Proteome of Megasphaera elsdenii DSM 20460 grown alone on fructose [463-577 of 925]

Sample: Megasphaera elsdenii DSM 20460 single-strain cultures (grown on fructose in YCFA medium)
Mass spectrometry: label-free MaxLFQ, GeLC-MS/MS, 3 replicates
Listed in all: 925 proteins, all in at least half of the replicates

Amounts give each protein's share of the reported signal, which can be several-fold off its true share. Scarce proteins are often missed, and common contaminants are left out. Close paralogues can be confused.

{"Rank": 463, "Id": "WP_014016919.1", "Protein name": "DUF4127 family protein", "Share (%)": 0.021, "Detected in": "3/3"}
{"Rank": 464, "Id": "AVO74114.1", "Protein name": "hydrogenase expression/formation protein HypE", "Share (%)": 0.02, "Detected in": "3/3"}
{"Rank": 465, "Id": "AVO74766.1", "Protein name": "dihydroneopterin aldolase", "Share (%)": 0.02, "Detected in": "3/3"}
{"Rank": 466, "Id": "AVO75440.1", "Protein name": "amidophosphoribosyltransferase", "Share (%)": 0.02, "Detected in": "3/3"}
{"Rank": 467, "Id": "WP_014015863.1", "Protein name": "class II fructose-bisphosphatase", "Share (%)": 0.02, "Detected in": "3/3"}
{"Rank": 468, "Id": "AVO75128.1", "Protein name": "hypothetical protein C6362_09385", "Share (%)": 0.02, "Detected in": "2/3"}
{"Rank": 469, "Id": "AVO73829.1", "Protein name": "RNA-binding protein S1", "Share (%)": 0.02, "Detected in": "3/3"}
{"Rank": 470, "Id": "WP_014015799.1", "Protein name": "NAD-dependent epimerase/dehydratase family protein", "Share (%)": 0.02, "Detected in": "3/3"}
{"Rank": 471, "Id": "AVO75181.1", "Protein name": "exodeoxyribonuclease III", "Share (%)": 0.02, "Detected in": "3/3"}
{"Rank": 472, "Id": "AVO74198.1", "Protein name": "sporulation protein", "Share (%)": 0.02, "Detected in": "3/3"}
{"Rank": 473, "Id": "AVO75332.1", "Protein name": "bifunctional diaminohydroxyphosphoribosylaminopyrimidine deaminase/5-amino-6-(5-phosphoribosylamino)uracil reductase RibD", "Share (%)": 0.02, "Detected in": "3/3"}
{"Rank": 474, "Id": "AVO74050.1", "Protein name": "hypothetical protein C6362_03295", "Share (%)": 0.019, "Detected in": "3/3"}
{"Rank": 475, "Id": "AVO73603.1", "Protein name": "type III-A CRISPR-associated protein Csm2", "Share (%)": 0.019, "Detected in": "3/3"}
{"Rank": 476, "Id": "AVO75116.1", "Protein name": "glucose-1-phosphate adenylyltransferase", "Share (%)": 0.019, "Detected in": "3/3"}
{"Rank": 477, "Id": "AVO74499.1", "Protein name": "methylenetetrahydrofolate reductase", "Share (%)": 0.019, "Detected in": "3/3"}
{"Rank": 478, "Id": "AVO74773.1", "Protein name": "purine-nucleoside phosphorylase", "Share (%)": 0.019, "Detected in": "3/3"}
{"Rank": 479, "Id": "AVO74250.1", "Protein name": "serine/threonine protein phosphatase", "Share (%)": 0.019, "Detected in": "3/3"}
{"Rank": 480, "Id": "AVO73866.1", "Protein name": "HAD family hydrolase", "Share (%)": 0.019, "Detected in": "3/3"}
{"Rank": 481, "Id": "AVO74195.1", "Protein name": "copper-translocating P-type ATPase", "Share (%)": 0.019, "Detected in": "3/3"}
{"Rank": 482, "Id": "AVO74977.1", "Protein name": "YhcH/YjgK/YiaL family protein", "Share (%)": 0.019, "Detected in": "3/3"}
{"Rank": 483, "Id": "AVO74459.1", "Protein name": "capsular biosynthesis protein", "Share (%)": 0.018, "Detected in": "3/3"}
{"Rank": 484, "Id": "AVO74358.1", "Protein name": "carbonic anhydrase", "Share (%)": 0.018, "Detected in": "3/3"}
{"Rank": 485, "Id": "AVO74115.1", "Protein name": "hydrogenase formation protein HypD", "Share (%)": 0.018, "Detected in": "3/3"}
{"Rank": 486, "Id": "AVO73484.1", "Protein name": "YlbF family regulator", "Share (%)": 0.018, "Detected in": "3/3"}
{"Rank": 487, "Id": "AVO74780.1", "Protein name": "peptidase M16", "Share (%)": 0.018, "Detected in": "3/3"}
{"Rank": 488, "Id": "AVO74634.1", "Protein name": "aminopeptidase P family protein", "Share (%)": 0.018, "Detected in": "3/3"}
{"Rank": 489, "Id": "AVO74799.1", "Protein name": "hypothetical protein C6362_07570", "Share (%)": 0.018, "Detected in": "3/3"}
{"Rank": 490, "Id": "AVO75425.1", "Protein name": "hypothetical protein C6362_10990", "Share (%)": 0.018, "Detected in": "3/3"}
{"Rank": 491, "Id": "CCC73133.1", "Protein name": "putative uncharacterized protein", "Share (%)": 0.018, "Detected in": "3/3"}
{"Rank": 492, "Id": "AVO74593.1", "Protein name": "ACT domain-containing protein", "Share (%)": 0.018, "Detected in": "3/3"}
{"Rank": 493, "Id": "AVO73864.1", "Protein name": "hydroxyethylthiazole kinase", "Share (%)": 0.017, "Detected in": "3/3"}
{"Rank": 494, "Id": "AVO74261.1", "Protein name": "YgeY family selenium metabolism-linked hydrolase", "Share (%)": 0.017, "Detected in": "3/3"}
{"Rank": 495, "Id": "AVO73682.1", "Protein name": "glutamine-hydrolyzing GMP synthase", "Share (%)": 0.017, "Detected in": "3/3"}
{"Rank": 496, "Id": "AVO74381.1", "Protein name": "RNase J family beta-CASP ribonuclease", "Share (%)": 0.017, "Detected in": "3/3"}
{"Rank": 497, "Id": "AVO73912.1", "Protein name": "1-(5-phosphoribosyl)-5-[(5-phosphoribosylamino)methylideneamino]imidazole-4-carboxamide isomerase", "Share (%)": 0.017, "Detected in": "3/3"}
{"Rank": 498, "Id": "AVO73527.1", "Protein name": "trpR protein", "Share (%)": 0.017, "Detected in": "3/3"}
{"Rank": 499, "Id": "AVO75539.1", "Protein name": "16S rRNA (adenine(1518)-N(6)/adenine(1519)-N(6))-dimethyltransferase RsmA", "Share (%)": 0.017, "Detected in": "3/3"}
{"Rank": 500, "Id": "AVO75254.1", "Protein name": "methenyltetrahydrofolate cyclohydrolase", "Share (%)": 0.017, "Detected in": "3/3"}
{"Rank": 501, "Id": "AVO74659.1", "Protein name": "DUF1653 domain-containing protein", "Share (%)": 0.017, "Detected in": "3/3"}
{"Rank": 502, "Id": "AVO73908.1", "Protein name": "tRNA (guanosine(46)-N7)-methyltransferase TrmB", "Share (%)": 0.017, "Detected in": "3/3"}
{"Rank": 503, "Id": "AVO73728.1", "Protein name": "CoA transferase subunit A", "Share (%)": 0.017, "Detected in": "3/3"}
{"Rank": 504, "Id": "AVO73966.1", "Protein name": "polysaccharide deacetylase", "Share (%)": 0.017, "Detected in": "3/3"}
{"Rank": 505, "Id": "AVO74152.1", "Protein name": "diaminopimelate epimerase", "Share (%)": 0.017, "Detected in": "3/3"}
{"Rank": 506, "Id": "AVO74396.1", "Protein name": "2-dehydropantoate 2-reductase", "Share (%)": 0.017, "Detected in": "3/3"}
{"Rank": 507, "Id": "AVO75238.1", "Protein name": "30S ribosomal protein S20", "Share (%)": 0.017, "Detected in": "3/3"}
{"Rank": 508, "Id": "AVO73559.1", "Protein name": "PLP-dependent aminotransferase family protein", "Share (%)": 0.017, "Detected in": "3/3"}
{"Rank": 509, "Id": "AVO74454.1", "Protein name": "DUF3783 domain-containing protein", "Share (%)": 0.016, "Detected in": "3/3"}
{"Rank": 510, "Id": "AVO75198.1", "Protein name": "glycine--tRNA ligase subunit beta", "Share (%)": 0.016, "Detected in": "3/3"}
{"Rank": 511, "Id": "AVO73679.1", "Protein name": "DUF296 domain-containing protein", "Share (%)": 0.016, "Detected in": "3/3"}
{"Rank": 512, "Id": "AVO75342.1", "Protein name": "nucleotide sugar dehydrogenase", "Share (%)": 0.016, "Detected in": "3/3"}
{"Rank": 513, "Id": "AVO74807.1", "Protein name": "ATP-dependent Clp protease ATP-binding subunit ClpX", "Share (%)": 0.016, "Detected in": "3/3"}
{"Rank": 514, "Id": "AVO75028.1", "Protein name": "HD domain-containing protein", "Share (%)": 0.016, "Detected in": "3/3"}
{"Rank": 515, "Id": "AVO74129.1", "Protein name": "3-oxoacid CoA-transferase", "Share (%)": 0.016, "Detected in": "3/3"}
{"Rank": 516, "Id": "AVO74321.1", "Protein name": "LarC family nickel insertion protein", "Share (%)": 0.016, "Detected in": "3/3"}
{"Rank": 517, "Id": "AVO74949.1", "Protein name": "nucleoid-associated protein", "Share (%)": 0.016, "Detected in": "3/3"}
{"Rank": 518, "Id": "AVO74286.1", "Protein name": "M13 family peptidase", "Share (%)": 0.016, "Detected in": "3/3"}
{"Rank": 519, "Id": "AVO74868.1", "Protein name": "preprotein translocase subunit YajC", "Share (%)": 0.016, "Detected in": "3/3"}
{"Rank": 520, "Id": "AVO75523.1", "Protein name": "rod shape-determining protein", "Share (%)": 0.016, "Detected in": "3/3"}
{"Rank": 521, "Id": "AVO74649.1", "Protein name": "aspartate-semialdehyde dehydrogenase", "Share (%)": 0.016, "Detected in": "3/3"}
{"Rank": 522, "Id": "AVO75540.1", "Protein name": "ribonuclease M5", "Share (%)": 0.016, "Detected in": "3/3"}
{"Rank": 523, "Id": "AVO74234.1", "Protein name": "30S ribosomal protein S18", "Share (%)": 0.016, "Detected in": "3/3"}
{"Rank": 524, "Id": "AVO74179.1", "Protein name": "PTS fructose transporter subunit IIC", "Share (%)": 0.016, "Detected in": "3/3"}
{"Rank": 525, "Id": "CCC74195.1", "Protein name": "peptidase", "Share (%)": 0.016, "Detected in": "3/3"}
{"Rank": 526, "Id": "AVO75565.1", "Protein name": "XRE family transcriptional regulator", "Share (%)": 0.016, "Detected in": "3/3"}
{"Rank": 527, "Id": "AVO74238.1", "Protein name": "D-cysteine desulfhydrase family protein", "Share (%)": 0.015, "Detected in": "2/3"}
{"Rank": 528, "Id": "AVO74876.1", "Protein name": "transcription repressor NadR", "Share (%)": 0.015, "Detected in": "3/3"}
{"Rank": 529, "Id": "AVO74998.1", "Protein name": "Nif3-like dinuclear metal center hexameric protein", "Share (%)": 0.015, "Detected in": "3/3"}
{"Rank": 530, "Id": "AVO73924.1", "Protein name": "DNA-binding response regulator", "Share (%)": 0.015, "Detected in": "3/3"}
{"Rank": 531, "Id": "AVO74795.1", "Protein name": "ADP-glyceromanno-heptose 6-epimerase", "Share (%)": 0.015, "Detected in": "3/3"}
{"Rank": 532, "Id": "AVO75603.1", "Protein name": "hypothetical protein C6362_05830", "Share (%)": 0.015, "Detected in": "3/3"}
{"Rank": 533, "Id": "AVO74182.1", "Protein name": "basic amino acid ABC transporter substrate-binding protein", "Share (%)": 0.015, "Detected in": "3/3"}
{"Rank": 534, "Id": "AVO73815.1", "Protein name": "ferrous iron transport protein A", "Share (%)": 0.015, "Detected in": "2/3"}
{"Rank": 535, "Id": "AVO74929.1", "Protein name": "isoleucine--tRNA ligase", "Share (%)": 0.015, "Detected in": "3/3"}
{"Rank": 536, "Id": "AVO75345.1", "Protein name": "Hsp33 family molecular chaperone HslO", "Share (%)": 0.015, "Detected in": "3/3"}
{"Rank": 537, "Id": "AVO73890.1", "Protein name": "hypothetical protein C6362_02400", "Share (%)": 0.015, "Detected in": "3/3"}
{"Rank": 538, "Id": "AVO74487.1", "Protein name": "copper amine oxidase N-terminal domain-containing protein", "Share (%)": 0.015, "Detected in": "3/3"}
{"Rank": 539, "Id": "AVO75346.1", "Protein name": "S-methyl-5'-thioadenosine phosphorylase", "Share (%)": 0.015, "Detected in": "3/3"}
{"Rank": 540, "Id": "AVO73719.1", "Protein name": "50S ribosomal protein L28", "Share (%)": 0.015, "Detected in": "2/3"}
{"Rank": 541, "Id": "AVO75569.1", "Protein name": "GntR family transcriptional regulator", "Share (%)": 0.015, "Detected in": "3/3"}
{"Rank": 542, "Id": "AVO75402.1", "Protein name": "phosphodiesterase", "Share (%)": 0.015, "Detected in": "2/3"}
{"Rank": 543, "Id": "AVO74789.1", "Protein name": "UDP-N-acetylmuramate--L-alanine ligase", "Share (%)": 0.015, "Detected in": "3/3"}
{"Rank": 544, "Id": "AVO74165.1", "Protein name": "DNA polymerase III subunit beta", "Share (%)": 0.015, "Detected in": "3/3"}
{"Rank": 545, "Id": "AVO74536.1", "Protein name": "bifunctional pyr operon transcriptional regulator/uracil phosphoribosyltransferase PyrR", "Share (%)": 0.014, "Detected in": "2/3"}
{"Rank": 546, "Id": "AVO74561.1", "Protein name": "UDP-3-O-(3-hydroxymyristoyl)glucosamine N-acyltransferase", "Share (%)": 0.014, "Detected in": "2/3"}
{"Rank": 547, "Id": "AVO75318.1", "Protein name": "guanylate kinase", "Share (%)": 0.014, "Detected in": "3/3"}
{"Rank": 548, "Id": "AVO73725.1", "Protein name": "phosphoenolpyruvate synthase", "Share (%)": 0.014, "Detected in": "3/3"}
{"Rank": 549, "Id": "AVO74957.1", "Protein name": "thioether cross-link-forming SCIFF peptide maturase", "Share (%)": 0.014, "Detected in": "3/3"}
{"Rank": 550, "Id": "AVO75004.1", "Protein name": "MBL fold metallo-hydrolase", "Share (%)": 0.014, "Detected in": "3/3"}
{"Rank": 551, "Id": "AVO73967.1", "Protein name": "putative selenium-dependent hydroxylase accessory protein YqeC", "Share (%)": 0.013, "Detected in": "2/3"}
{"Rank": 552, "Id": "AVO74909.1", "Protein name": "threonylcarbamoyl-AMP synthase", "Share (%)": 0.013, "Detected in": "3/3"}
{"Rank": 553, "Id": "AVO74164.1", "Protein name": "RNA-binding S4 domain-containing protein", "Share (%)": 0.013, "Detected in": "3/3"}
{"Rank": 554, "Id": "AVO75268.1", "Protein name": "N-acetylmuramoyl-L-alanine amidase", "Share (%)": 0.013, "Detected in": "3/3"}
{"Rank": 555, "Id": "AVO75196.1", "Protein name": "F0F1 ATP synthase subunit epsilon", "Share (%)": 0.013, "Detected in": "3/3"}
{"Rank": 556, "Id": "AVO73785.1", "Protein name": "acyl-ACP--UDP-N-acetylglucosamine O-acyltransferase", "Share (%)": 0.013, "Detected in": "3/3"}
{"Rank": 557, "Id": "AVO75406.1", "Protein name": "thiamine pyridinylase", "Share (%)": 0.013, "Detected in": "3/3"}
{"Rank": 558, "Id": "AVO74440.1", "Protein name": "50S ribosomal protein L30", "Share (%)": 0.013, "Detected in": "3/3"}
{"Rank": 559, "Id": "AVO75408.1", "Protein name": "NAD(P)-dependent oxidoreductase", "Share (%)": 0.013, "Detected in": "3/3"}
{"Rank": 560, "Id": "AVO75045.1", "Protein name": "haloacid dehalogenase", "Share (%)": 0.013, "Detected in": "3/3"}
{"Rank": 561, "Id": "WP_014015156.1", "Protein name": "Cof-type HAD-IIB family hydrolase", "Share (%)": 0.013, "Detected in": "3/3"}
{"Rank": 562, "Id": "AVO73555.1", "Protein name": "dihydrofolate reductase", "Share (%)": 0.013, "Detected in": "2/3"}
{"Rank": 563, "Id": "AVO75088.1", "Protein name": "glyoxalase", "Share (%)": 0.013, "Detected in": "3/3"}
{"Rank": 564, "Id": "AVO74775.1", "Protein name": "6-carboxytetrahydropterin synthase QueD", "Share (%)": 0.013, "Detected in": "3/3"}
{"Rank": 565, "Id": "AVO73820.1", "Protein name": "hypothetical protein C6362_02000", "Share (%)": 0.012, "Detected in": "3/3"}
{"Rank": 566, "Id": "AVO75223.1", "Protein name": "porphobilinogen synthase", "Share (%)": 0.012, "Detected in": "3/3"}
{"Rank": 567, "Id": "AVO75592.1", "Protein name": "peptidase M48 Ste24p", "Share (%)": 0.012, "Detected in": "3/3"}
{"Rank": 568, "Id": "AVO73758.1", "Protein name": "oxaloacetate decarboxylase", "Share (%)": 0.012, "Detected in": "3/3"}
{"Rank": 569, "Id": "AVO73695.1", "Protein name": "bifunctional tRNA (adenosine(37)-N6)-threonylcarbamoyltransferase complex ATPase subunit type 1 TsaE/phosphotransferase", "Share (%)": 0.012, "Detected in": "2/3"}
{"Rank": 570, "Id": "CCC73735.1", "Protein name": "aluminum resistance protein", "Share (%)": 0.012, "Detected in": "3/3"}
{"Rank": 571, "Id": "AVO74803.1", "Protein name": "phenylalanine--tRNA ligase subunit alpha", "Share (%)": 0.012, "Detected in": "3/3"}
{"Rank": 572, "Id": "AVO75058.1", "Protein name": "aspartate--tRNA ligase", "Share (%)": 0.012, "Detected in": "3/3"}
{"Rank": 573, "Id": "AVO73786.1", "Protein name": "3-hydroxyacyl-[acyl-carrier-protein] dehydratase FabZ", "Share (%)": 0.012, "Detected in": "2/3"}
{"Rank": 574, "Id": "AVO74583.1", "Protein name": "ribosome biogenesis GTPase Der", "Share (%)": 0.012, "Detected in": "3/3"}
{"Rank": 575, "Id": "AVO74603.1", "Protein name": "3-deoxy-7-phosphoheptulonate synthase", "Share (%)": 0.012, "Detected in": "3/3"}
{"Rank": 576, "Id": "AVO74997.1", "Protein name": "SAM-dependent methyltransferase", "Share (%)": 0.012, "Detected in": "2/3"}
{"Rank": 577, "Id": "AVO75433.1", "Protein name": "VWA domain-containing protein", "Share (%)": 0.012, "Detected in": "3/3"}